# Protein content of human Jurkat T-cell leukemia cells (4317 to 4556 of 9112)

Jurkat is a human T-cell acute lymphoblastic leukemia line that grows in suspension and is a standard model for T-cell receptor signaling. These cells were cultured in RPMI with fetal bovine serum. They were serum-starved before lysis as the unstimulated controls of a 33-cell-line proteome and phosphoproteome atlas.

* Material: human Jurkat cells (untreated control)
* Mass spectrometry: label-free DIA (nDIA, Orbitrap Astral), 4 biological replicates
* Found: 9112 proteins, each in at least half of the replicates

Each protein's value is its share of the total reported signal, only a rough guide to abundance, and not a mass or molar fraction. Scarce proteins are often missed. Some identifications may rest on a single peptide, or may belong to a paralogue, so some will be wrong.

4317. SVIP – Small VCP/p97-interacting protein — 22 ppm
4318. APOL2 – Apolipoprotein L2 — 22 ppm
4319. INTS4 – Integrator complex subunit 4 — 22 ppm
4320. PXMP2 – Peroxisomal membrane protein 2 — 22 ppm
4321. STAM2 – Signal transducing adapter molecule 2 — 22 ppm
4322. ARL6 – ADP-ribosylation factor-like protein 6 — 22 ppm
4323. MANBA – Beta-mannosidase — 22 ppm
4324. DCP1A – mRNA-decapping enzyme 1A — 22 ppm
4325. RRP36 – Ribosomal RNA processing protein 36 homolog — 22 ppm
4326. BICD1 – Protein bicaudal D homolog 1 — 22 ppm
4327. HMGCL – Hydroxymethylglutaryl-CoA lyase, mitochondrial — 22 ppm
4328. SUPT7L – STAGA complex 65 subunit gamma — 22 ppm
4329. GCFC2 – Intron Large complex component GCFC2 — 22 ppm
4330. PISD – Phosphatidylserine decarboxylase proenzyme, mitochondrial — 22 ppm
4331. COX16 – Cytochrome c oxidase assembly protein COX16 homolog, mitochondrial — 22 ppm
4332. TMEM164 – Transmembrane protein 164 — 22 ppm
4333. SRFBP1 – Serum response factor-binding protein 1 — 22 ppm
4334. PCNT – Pericentrin — 22 ppm
4335. PHF23 – PHD finger protein 23 — 22 ppm
4336. GDAP2 – Ganglioside-induced differentiation-associated protein 2 — 22 ppm
4337. TRAF2 – TNF receptor-associated factor 2 — 22 ppm
4338. SPATC1L – Speriolin-like protein — 22 ppm
4339. RALGAPB – Ral GTPase-activating protein subunit beta — 22 ppm
4340. SHKBP1 – SH3KBP1-binding protein 1 — 22 ppm
4341. PLEKHF1 – Pleckstrin homology domain-containing family F member 1 — 22 ppm
4342. AKAP9 – A-kinase anchor protein 9 — 21 ppm
4343. SLBP – Histone RNA hairpin-binding protein — 21 ppm
4344. PRKAR2B – cAMP-dependent protein kinase type II-beta regulatory subunit — 21 ppm
4345. KIF14 – Kinesin-like protein KIF14 — 21 ppm
4346. ASMTL – Probable bifunctional dTTP/UTP pyrophosphatase/methyltransferase protein — 21 ppm
4347. MAP4K5 – Mitogen-activated protein kinase kinase kinase kinase 5 — 21 ppm
4348. BAK1 – Bcl-2 homologous antagonist/killer — 21 ppm
4349. BAZ2A – Bromodomain adjacent to zinc finger domain protein 2A — 21 ppm
4350. FDX1 – Adrenodoxin, mitochondrial — 21 ppm
4351. TMEM223 – Transmembrane protein 223 — 21 ppm
4352. EEA1 – Early endosome antigen 1 — 21 ppm
4353. TTC5 – Tetratricopeptide repeat protein 5 — 21 ppm
4354. MAP2K3 – Dual specificity mitogen-activated protein kinase kinase 3 — 21 ppm
4355. CRLF3 – Cytokine receptor-like factor 3 — 21 ppm
4356. ISCA1 – Iron-sulfur cluster assembly 1 homolog, mitochondrial — 21 ppm
4357. CEP97 – Centrosomal protein of 97 kDa — 21 ppm
4358. MAGED1 – Melanoma-associated antigen D1 — 21 ppm
4359. CHURC1 – Protein Churchill — 21 ppm
4360. LIN54 – Protein lin-54 homolog — 21 ppm
4361. EPB41L1 – Band 4.1-like protein 1 — 21 ppm
4362. SS18 – Protein SSXT — 21 ppm
4363. BAG1 – BAG family molecular chaperone regulator 1 — 21 ppm
4364. PIP4K2A – Phosphatidylinositol 5-phosphate 4-kinase type-2 alpha — 21 ppm
4365. TERF2 – Telomeric repeat-binding factor 2 — 21 ppm
4366. RAD51C – DNA repair protein RAD51 homolog 3 — 21 ppm
4367. CENPC – Centromere protein C — 21 ppm
4368. PXK – PX domain-containing protein kinase-like protein — 21 ppm
4369. FHL3 – Four and a half LIM domains protein 3 — 21 ppm
4370. INTS6 – Integrator complex subunit 6 — 21 ppm
4371. ETNK1 – Ethanolamine kinase 1 — 21 ppm
4372. MED13L – Mediator of RNA polymerase II transcription subunit 13-like — 21 ppm
4373. ZNF706 – Zinc finger protein 706 — 21 ppm
4374. PPP1R11 – E3 ubiquitin-protein ligase PPP1R11 — 21 ppm
4375. IKBKB – Inhibitor of nuclear factor kappa-B kinase subunit beta — 21 ppm
4376. EXOC1 – Exocyst complex component 1 — 21 ppm
4377. FIGNL1 – Fidgetin-like protein 1 — 21 ppm
4378. DDA1 – DET1- and DDB1-associated protein 1 — 21 ppm
4379. MICALL1 – MICAL-like protein 1 — 21 ppm
4380. MED18 – Mediator of RNA polymerase II transcription subunit 18 — 21 ppm
4381. PRKAG2 – 5'-AMP-activated protein kinase subunit gamma-2 — 21 ppm
4382. TNIP1 – TNFAIP3-interacting protein 1 — 21 ppm
4383. SCARB1 – Scavenger receptor class B member 1 — 21 ppm
4384. TEX2 – Testis-expressed protein 2 — 21 ppm
4385. RBM38 – RNA-binding protein 38 — 21 ppm
4386. NFATC2IP – NFATC2-interacting protein — 21 ppm
4387. PTPRA – Receptor-type tyrosine-protein phosphatase alpha — 21 ppm
4388. HS1BP3 – HCLS1-binding protein 3 — 21 ppm
4389. GHDC – GH3 domain-containing protein — 21 ppm
4390. PHC2 – Polyhomeotic-like protein 2 — 21 ppm
4391. PNISR – Arginine/serine-rich protein PNISR — 21 ppm
4392. SRCAP – Helicase SRCAP — 21 ppm
4393. NT5DC3 – 5'-nucleotidase domain-containing protein 3 — 21 ppm
4394. CD151 – CD151 antigen — 21 ppm
4395. EIF4ENIF1 – Eukaryotic translation initiation factor 4E transporter — 21 ppm
4396. PPP4R3B – Serine/threonine-protein phosphatase 4 regulatory subunit 3B — 21 ppm
4397. NSL1 – Kinetochore-associated protein NSL1 homolog — 21 ppm
4398. ATCAY – Caytaxin — 21 ppm
4399. PLEKHM2 – Pleckstrin homology domain-containing family M member 2 — 21 ppm
4400. JTB – Protein JTB — 21 ppm
4401. HIKESHI – Protein Hikeshi — 21 ppm
4402. KYAT1 – Kynurenine--oxoglutarate transaminase 1 — 21 ppm
4403. STX17 – Syntaxin-17 — 21 ppm
4404. MYO9A – Unconventional myosin-IXa — 21 ppm
4405. SIRT2 – NAD-dependent protein deacetylase sirtuin-2 — 21 ppm
4406. AP1G2 – AP-1 complex subunit gamma-like 2 — 21 ppm
4407. NT5C – 5'(3')-deoxyribonucleotidase, cytosolic type — 21 ppm
4408. UBR2 – E3 ubiquitin-protein ligase UBR2 — 21 ppm
4409. TFDP1 – Transcription factor Dp-1 — 21 ppm
4410. SCAF8 – SR-related and CTD-associated factor 8 — 21 ppm
4411. DNAH7 – Dynein axonemal heavy chain 7 — 21 ppm
4412. NCOR1 – Nuclear receptor corepressor 1 — 21 ppm
4413. DCAF8 – DDB1- and CUL4-associated factor 8 — 21 ppm
4414. COQ5 – 2-methoxy-6-polyprenyl-1,4-benzoquinol methylase, mitochondrial — 21 ppm
4415. TGOLN2 – Trans-Golgi network integral membrane protein 2 — 21 ppm
4416. NUDT8 – Mitochondrial coenzyme A diphosphatase NUDT8 — 21 ppm
4417. PRKAA2 – 5'-AMP-activated protein kinase catalytic subunit alpha-2 — 21 ppm
4418. SEPHS2 – Selenide, water dikinase 2 — 21 ppm
4419. FAM120B – Constitutive coactivator of peroxisome proliferator-activated receptor gamma — 21 ppm
4420. LPP – Lipoma-preferred partner — 21 ppm
4421. KIDINS220 – Kinase D-interacting substrate of 220 kDa — 21 ppm
4422. MAD1L1 – Mitotic spindle assembly checkpoint protein MAD1 — 21 ppm
4423. ANO10 – Anoctamin-10 — 21 ppm
4424. PMS1 – PMS1 protein homolog 1 — 21 ppm
4425. USP36 – Ubiquitin carboxyl-terminal hydrolase 36 — 20 ppm
4426. SRGAP2 – SLIT-ROBO Rho GTPase-activating protein 2 — 20 ppm
4427. STX5 – Syntaxin-5 — 20 ppm
4428. AIDA – Axin interactor, dorsalization-associated protein — 20 ppm
4429. FCF1 – rRNA-processing protein FCF1 homolog — 20 ppm
4430. DPYD – Dihydropyrimidine dehydrogenase [NADP(+)] — 20 ppm
4431. GTPBP3 – 5-taurinomethyluridine-[tRNA] synthase subunit GTPB3, mitochondrial — 20 ppm
4432. CCNA2 – Cyclin-A2 — 20 ppm
4433. SIPA1L1 – Signal-induced proliferation-associated 1-like protein 1 — 20 ppm
4434. RBIS – Ribosomal biogenesis factor — 20 ppm
4435. SELPLG – P-selectin glycoprotein ligand 1 — 20 ppm
4436. ALG13 – UDP-N-acetylglucosamine transferase subunit ALG13 — 20 ppm
4437. CNBP – CCHC-type zinc finger nucleic acid binding protein — 20 ppm
4438. RABL3 – Rab-like protein 3 — 20 ppm
4439. SETD7 – Histone-lysine N-methyltransferase SETD7 — 20 ppm
4440. Mgu – Uroporphyrinogen-III synthase — 20 ppm
4441. CBX4 – E3 SUMO-protein ligase CBX4 — 20 ppm
4442. WDR48 – WD repeat-containing protein 48 — 20 ppm
4443. CYTH2 – Cytohesin-2 — 20 ppm
4444. MT-CO1 – Cytochrome c oxidase subunit 1 — 20 ppm
4445. CCDC88C – Protein Daple — 20 ppm
4446. RPAP1 – RNA polymerase II-associated protein 1 — 20 ppm
4447. MTIF2 – Translation initiation factor IF-2, mitochondrial — 20 ppm
4448. PIGK – GPI-anchor transamidase — 20 ppm
4449. TOP3B – DNA topoisomerase 3-beta-1 — 20 ppm
4450. GUSB – Beta-glucuronidase — 20 ppm
4451. SH3PXD2B – SH3 and PX domain-containing protein 2B — 20 ppm
4452. EZH2 – Histone-lysine N-methyltransferase EZH2 — 20 ppm
4453. CRBN – Protein cereblon — 20 ppm
4454. GNA15 – Guanine nucleotide-binding protein subunit alpha-15 — 20 ppm
4455. RGS11 – Regulator of G-protein signaling 11 — 20 ppm
4456. BORCS5 – BLOC-1-related complex subunit 5 — 20 ppm
4457. ITPR1 – Inositol 1,4,5-trisphosphate-gated calcium channel ITPR1 — 20 ppm
4458. GTPBP6 – Putative GTP-binding protein 6 — 20 ppm
4459. RSF1 – Remodeling and spacing factor 1 — 20 ppm
4460. NT5C3B – 7-methylguanosine phosphate-specific 5'-nucleotidase — 20 ppm
4461. RASGRP2 – RAS guanyl-releasing protein 2 — 20 ppm
4462. POLR2M – DNA-directed RNA polymerase II subunit GRINL1A — 20 ppm
4463. COX19 – Cytochrome c oxidase assembly protein COX19 — 20 ppm
4464. PTPRK – Receptor-type tyrosine-protein phosphatase kappa — 20 ppm
4465. RTN4IP1 – NAD(P)H oxidoreductase RTN4IP1, mitochondrial — 20 ppm
4466. MPHOSPH6 – M-phase phosphoprotein 6 — 20 ppm
4467. CETN2 – Centrin-2 — 20 ppm
4468. DIS3L2 – DIS3-like exonuclease 2 — 20 ppm
4469. SHTN1 – Shootin-1 — 20 ppm
4470. VPS26C – Vacuolar protein sorting-associated protein 26C — 20 ppm
4471. TSR3 – 18S rRNA aminocarboxypropyltransferase — 20 ppm
4472. DPAGT1 – UDP-N-acetylglucosamine--dolichyl-phosphate N-acetylglucosaminephosphotransferase — 20 ppm
4473. NSMCE2 – E3 SUMO-protein ligase NSE2 — 20 ppm
4474. MAP3K2 – Mitogen-activated protein kinase kinase kinase 2 — 20 ppm
4475. TBC1D10A – TBC1 domain family member 10A — 20 ppm
4476. SLC33A1 – Acetyl-coenzyme A transporter 1 — 20 ppm
4477. ACYP2 – Acylphosphatase-2 — 20 ppm
4478. CORO2A – Coronin-2A — 20 ppm
4479. NMNAT1 – Nicotinamide/nicotinic acid mononucleotide adenylyltransferase 1 — 20 ppm
4480. TRAPPC8 – Trafficking protein particle complex subunit 8 — 20 ppm
4481. CARMIL2 – Capping protein, Arp2/3 and myosin-I linker protein 2 — 20 ppm
4482. PIP4K2C – Phosphatidylinositol 5-phosphate 4-kinase type-2 gamma — 20 ppm
4483. UQCRH – Cytochrome b-c1 complex subunit 6, mitochondrial — 20 ppm
4484. LACTB2 – Endoribonuclease LACTB2 — 20 ppm
4485. PRKCI – Protein kinase C iota type — 20 ppm
4486. OTUD4 – OTU domain-containing protein 4 — 20 ppm
4487. CDYL – Chromodomain Y-like protein — 20 ppm
4488. PEX3 – Peroxisomal biogenesis factor 3 — 20 ppm
4489. CEP290 – Centrosomal protein of 290 kDa — 20 ppm
4490. SKA1 – SKA complex subunit 1 — 20 ppm
4491. HAUS6 – HAUS augmin-like complex subunit 6 — 20 ppm
4492. GAN – Gigaxonin — 20 ppm
4493. ELP6 – Elongator complex protein 6 — 20 ppm
4494. DCUN1D4 – DCN1-like protein 4 — 20 ppm
4495. TSC22D4 – TSC22 domain family protein 4 — 20 ppm
4496. TAF6 – Transcription initiation factor TFIID subunit 6 — 20 ppm
4497. SPAST – Spastin — 20 ppm
4498. TAF3 – Transcription initiation factor TFIID subunit 3 — 20 ppm
4499. VEZF1 – Vascular endothelial zinc finger 1 — 20 ppm
4500. PFKFB2 – 6-phosphofructo-2-kinase/fructose-2,6-bisphosphatase 2 — 20 ppm
4501. DCAF11 – DDB1- and CUL4-associated factor 11 — 20 ppm
4502. VTI1A – Vesicle transport through interaction with t-SNAREs homolog 1A — 20 ppm
4503. KATNB1 – Katanin p80 WD40 repeat-containing subunit B1 — 20 ppm
4504. GLB1 – Beta-galactosidase — 20 ppm
4505. ZFPL1 – Zinc finger protein-like 1 — 20 ppm
4506. COQ6 – Ubiquinone biosynthesis monooxygenase COQ6, mitochondrial — 20 ppm
4507. UNK – RING finger protein unkempt homolog — 20 ppm
4508. TMBIM6 – Bax inhibitor 1 — 20 ppm
4509. GNG5 – Guanine nucleotide-binding protein G(I)/G(S)/G(O) subunit gamma-5 — 20 ppm
4510. DMAC2L – ATP synthase subunit s, mitochondrial — 20 ppm
4511. NFRKB – Nuclear factor related to kappa-B-binding protein — 20 ppm
4512. TARBP2 – RISC-loading complex subunit TARBP2 — 20 ppm
4513. PRKAR1B – cAMP-dependent protein kinase type I-beta regulatory subunit — 20 ppm
4514. CLCN7 – H(+)/Cl(-) exchange transporter 7 — 20 ppm
4515. CREBBP – CREB-binding protein — 20 ppm
4516. MTG1 – Mitochondrial ribosome-associated GTPase 1 — 20 ppm
4517. SACS – Sacsin — 20 ppm
4518. MBD1 – Methyl-CpG-binding domain protein 1 — 20 ppm
4519. RNF181 – E3 ubiquitin-protein ligase RNF181 — 20 ppm
4520. SMIM12 – Small integral membrane protein 12 — 20 ppm
4521. NMI – N-myc-interactor — 20 ppm
4522. PARP12 – Protein mono-ADP-ribosyltransferase PARP12 — 20 ppm
4523. ELMO2 – Engulfment and cell motility protein 2 — 20 ppm
4524. RNF169 – E3 ubiquitin-protein ligase RNF169 — 20 ppm
4525. DNMT3A – DNA (cytosine-5)-methyltransferase 3A — 20 ppm
4526. FBXO3 – F-box only protein 3 — 20 ppm
4527. WDR73 – Integrator complex assembly factor WDR73 — 20 ppm
4528. WIZ – Protein Wiz — 20 ppm
4529. COA7 – Cytochrome c oxidase assembly factor 7 — 20 ppm
4530. MYBPC3 – Myosin-binding protein C, cardiac-type — 20 ppm
4531. ITSN2 – Intersectin-2 — 20 ppm
4532. RAB4A – Ras-related protein Rab-4A — 20 ppm
4533. SYNJ1 – Synaptojanin-1 — 20 ppm
4534. NDUFC1 – NADH dehydrogenase [ubiquinone] 1 subunit C1, mitochondrial — 20 ppm
4535. TMEM192 – Transmembrane protein 192 — 19 ppm
4536. URGCP – Up-regulator of cell proliferation — 19 ppm
4537. CENPX – Centromere protein X — 19 ppm
4538. RABL2A – Rab-like protein 2A — 19 ppm
4539. MT-ND4 – NADH-ubiquinone oxidoreductase chain 4 — 19 ppm
4540. AUH – Methylglutaconyl-CoA hydratase, mitochondrial — 19 ppm
4541. ATP1B1 – Sodium/potassium-transporting ATPase subunit beta-1 — 19 ppm
4542. AAGAB – Alpha- and gamma-adaptin-binding protein p34 — 19 ppm
4543. METTL2B – tRNA N(3)-cytidine methyltransferase METTL2B — 19 ppm
4544. GIMAP5 – GTPase IMAP family member 5 — 19 ppm
4545. BRAP – BRCA1-associated protein — 19 ppm
4546. CCNH – Cyclin-H — 19 ppm
4547. CHID1 – Chitinase domain-containing protein 1 — 19 ppm
4548. GOLGB1 – Golgin subfamily B member 1 — 19 ppm
4549. PEX16 – Peroxisomal membrane protein PEX16 — 19 ppm
4550. ARHGAP29 – Rho GTPase-activating protein 29 — 19 ppm
4551. POP5 – Ribonuclease P/MRP protein subunit POP5 — 19 ppm
4552. NECAP1 – Adaptin ear-binding coat-associated protein 1 — 19 ppm
4553. ARMC9 – LisH domain-containing protein ARMC9 — 19 ppm
4554. USP22 – Ubiquitin carboxyl-terminal hydrolase 22 — 19 ppm
4555. SP100 – Nuclear autoantigen Sp-100 — 19 ppm
4556. OMA1 – Metalloendopeptidase OMA1, mitochondrial — 19 ppm